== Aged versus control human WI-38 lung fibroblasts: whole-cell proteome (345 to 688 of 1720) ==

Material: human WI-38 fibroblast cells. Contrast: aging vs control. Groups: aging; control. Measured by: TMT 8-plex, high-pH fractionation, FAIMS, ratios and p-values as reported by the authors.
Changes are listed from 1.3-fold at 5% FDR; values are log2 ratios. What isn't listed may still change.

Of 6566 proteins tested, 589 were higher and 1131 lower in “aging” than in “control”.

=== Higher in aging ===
PLCB4: +1.3; PRCP: +1.3; SYNPO: +1.3; ARSB: +1.3; NFASC: +1.3; TMEM35A: +1.3; SCARB2: +1.3; KRT8: +1.3; CSRP2: +1.3; F11R: +1.3; POMT2: +1.3; LAMTOR5: +1.3; PDLIM1: +1.3.
GPR155: +1.3; SAMD9L: +1.3; NAAA: +1.3; EPB41L5: +1.3; VAT1: +1.3; MXRA7: +1.3; ACSF2: +1.3; PLSCR3: +1.3; VAMP2: +1.3; HLA-E: +1.3; STXBP6: +1.2; PLOD2: +1.2; DMD: +1.2.
MOXD1: +1.2; TAP2: +1.2; JCAD: +1.2; FBXO2: +1.2; CAMLG: +1.2; IGDCC4: +1.2; ENTPD5: +1.2; CADM1: +1.2; NEXN: +1.2; TSPO: +1.2; RNF170: +1.2; COL4A2: +1.2; PIEZO1: +1.2.
GNS: +1.2; CYP2U1: +1.2; LGMN: +1.2; CACNA2D1: +1.2; TMTC1: +1.2; ACTN2: +1.2; BST1: +1.2; ITGBL1: +1.2; TMEM63A: +1.2; DNASE1L1: +1.2; PGM5: +1.2; FAM162A: +1.2; ARSK: +1.2.
VKORC1: +1.2; PGRMC2: +1.2; LPCAT3: +1.2; NAGLU: +1.2; CTBS: +1.2; IGFBP7: +1.2; STX12: +1.2; LGALS3BP: +1.2; MEGF9: +1.2; MASP1: +1.2; PLCD3: +1.2; ITGB3: +1.2; ARL8A: +1.2.
CAMK2G: +1.2; PLEKHA6: +1.2; GALNS: +1.1; NEU1: +1.1; SVIL: +1.1; CISD1: +1.1; FAP: +1.1; FLOT1: +1.1; SLC26A11: +1.1; CLN8: +1.1; CYB5R3: +1.1; TPM3: +1.1; GET1: +1.1.
LACTB: +1.1; ZSCAN18: +1.1; RNASET2: +1.1; ABCC10: +1.1; PEX11B: +1.1; PTTG1IP: +1.1; TMEM179B: +1.1; TRPV2: +1.1; HAGH: +1.1; TPP1: +1.1; RMDN2: +1.1; ABCD1: +1.1; ARF6: +1.1.
PLEKHA1: +1.1; INA: +1.1; STXBP1: +1.1; EPHX1: +1.1; CAVIN1: +1.1; EFNB2: +1.1; EHHADH: +1.1; TM7SF2: +1.1; PDLIM4: +1.1; PLEKHO2: +1.1; GREM1: +1.1; DAAM1: +1.1; SGIP1: +1.1.
SRPX: +1.1; MCTP2: +1.1; MACF1: +1.1; SHFL: +1.1; EEA1: +1.1; ATP6V0D1: +1.1; MGLL: +1.1; STX1B: +1.1; CCDC9B: +1.1; RASA2: +1.1; PHLDB2: +1.1; TRPM4: +1.1; C1QTNF3: +1.1.
IGFBP4: +1.1; CKAP4: +1.0; PLA2G15: +1.0; MME: +1.0; NTM: +1.0; CAVIN3: +1.0; ACTN1: +1.0; RAB11FIP5: +1.0; DHRS7: +1.0; SLC9A7: +1.0; PPIC: +1.0; HINT3: +1.0; MBOAT7: +1.0.
RAI14: +1.0; SERPINE2: +1.0; POFUT2: +1.0; HEG1: +1.0; IDS: +1.0; GDE1: +1.0; REEP5: +1.0; H6PD: +1.0; TAP1: +1.0; RRAS: +1.0; STX3: +1.0; CD81: +1.0; ATP9A: +1.0.
WNT5A: +1.0; SCD5: +1.0; CCDC80: +1.0; NHLRC3: +1.0; MCOLN1: +1.0; PLD1: +1.0; DENND2A: +1.0; AK3: +1.0; ANK2: +1.0; POTEJ: +1.0; MEST: +1.0; ITGB5: +1.0; TAPT1: +1.0.
BORCS6: +1.0; PDCD1LG2: +1.0; RGMB: +1.0; ENDOD1: +1.0; MRAS: +1.0; COL5A1: +1.0; TBXAS1: +1.0; PAPPA: +1.0; SNTB1: +1.0; DHRS1: +1.0; TRAM1: +1.0; EHD2: +1.0; COL23A1: +1.0.
LAMTOR3: +1.0; SPHK2: +1.0; ACTB: +1.0.

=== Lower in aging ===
FUS: -1.6; ZFP36L2: -1.6; SDC1: -1.6; CACYBP: -1.6; ZFPM2: -1.6; RIOX2: -1.6; NCOA4: -1.6; FBXO11: -1.6; CWC15: -1.6; MLH1: -1.6; C19orf53: -1.6; BRD7: -1.6; PRR12: -1.6; NR2F2: -1.6; EPC1: -1.6; NSD3: -1.6; PDGFRA: -1.6; BAZ1B: -1.6; GTF3C5: -1.6; PSME3IP1: -1.5; SUZ12: -1.5; STAG2: -1.5.
FRG1: -1.5; LSM14B: -1.5; TELO2: -1.5; PHC3: -1.5; MPG: -1.5; PEG10: -1.5; PDS5B: -1.5; EP400: -1.5; NRSN2: -1.5; PBRM1: -1.5; COL7A1: -1.5; RIN1: -1.5; XRCC1: -1.5; LUC7L: -1.5; ACTR8: -1.5; NVL: -1.5; NEDD1: -1.5; GTF3C2: -1.5; EP300: -1.5; BUD31: -1.5; CRYBG1: -1.5; SMARCD1: -1.5.
RB1: -1.5; HMGN3: -1.5; EXOSC8: -1.5; IRF2BP2: -1.5; NOLC1: -1.5; SMNDC1: -1.5; MTREX: -1.5; CREBBP: -1.5; KAT8: -1.5; CCDC97: -1.5; NFRKB: -1.5; PHF20L1: -1.5; SMC1A: -1.5; NIBAN1: -1.4; SYT11: -1.4; MPHOSPH6: -1.4; RAD21: -1.4; GABARAP: -1.4; RSBN1L: -1.4; CDK2: -1.4; PHAX: -1.4; H1-0: -1.4.
CMSS1: -1.4; HNRNPA1: -1.4; FAR1: -1.4; TRPA1: -1.4; GATAD2A: -1.4; MTA2: -1.4; EXOSC7: -1.4; HAUS6: -1.4; RNGTT: -1.4; DHX34: -1.4; PARP1: -1.4; POLDIP3: -1.4; TASOR2: -1.4; HDAC2: -1.4; SMAD4: -1.4; PRMT3: -1.4; MRM3: -1.4; CTCF: -1.4; ADNP: -1.4; PTN: -1.4; ARID4B: -1.4; CHD4: -1.4.
CLDN11: -1.4; CGGBP1: -1.4; CIR1: -1.4; NUMA1: -1.4; CWC27: -1.4; EXOSC9: -1.4; ARL6IP4: -1.4; KCTD3: -1.4; PPP4R3B: -1.4; EMSY: -1.4; GTF3C3: -1.4; CCDC12: -1.4; RPA1: -1.4; GTF3C4: -1.4; DNAJC8: -1.4; STAG1: -1.4; DEK: -1.4; VPS72: -1.4; HNRNPA0: -1.4; RPA2: -1.4; HCFC1: -1.4; RBM7: -1.3.
ORC3: -1.3; XPO5: -1.3; NSMCE2: -1.3; SHKBP1: -1.3; CEP128: -1.3; EXOSC10: -1.3; RAD54L2: -1.3; FOSL2: -1.3; SMC3: -1.3; BRD4: -1.3; ASF1A: -1.3; PPIL2: -1.3; CRNKL1: -1.3; C11orf98: -1.3; PDS5A: -1.3; RBBP7: -1.3; SPAG5: -1.3; CMTR1: -1.3; CHD1: -1.3; GTF3C1: -1.3; LRWD1: -1.3; EXOSC3: -1.3.
PCDH18: -1.3; EED: -1.3; MTCL2: -1.3; PPP1R8: -1.3; CWF19L1: -1.3; SPATS2L: -1.3; HNRNPAB: -1.3; SFPQ: -1.3; MAP3K4: -1.3; PHC2: -1.3; PQBP1: -1.3; EXOSC2: -1.3; BCL9L: -1.3; WBP4: -1.3; TRA2B: -1.3; SPEN: -1.3; JADE2: -1.3; SAP30: -1.3; KIN: -1.3; RBM14: -1.3; SETD2: -1.3; CIZ1: -1.3.
RBM8A: -1.3; EMG1: -1.3; NSRP1: -1.3; MTHFD2: -1.3; SMARCA4: -1.3; EXOSC1: -1.3; CDKN2AIPNL: -1.3; TOP2B: -1.3; NDFIP1: -1.3; MFAP1: -1.3; SQSTM1: -1.3; CDK13: -1.3; AKAP11: -1.3; LYN: -1.3; PBX1: -1.3; SRSF6: -1.3; USP22: -1.3; ZNF280D: -1.3.